# BCAN, Brevican in Macaca fascicularis

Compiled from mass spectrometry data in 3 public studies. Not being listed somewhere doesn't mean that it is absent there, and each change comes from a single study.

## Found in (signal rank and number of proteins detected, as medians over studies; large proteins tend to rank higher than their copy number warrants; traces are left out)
cerebral cortex [rank 100 of 5300 (1 study)]
spinal cord [rank 250 of 5200 (1 study)]
cerebrospinal fluid [rank 110 of 640 (1 study)]

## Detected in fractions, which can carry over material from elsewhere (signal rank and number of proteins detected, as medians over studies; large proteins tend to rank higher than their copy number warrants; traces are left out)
cerebral cortex, synaptosomes [rank 120 of 7900 (1 study)]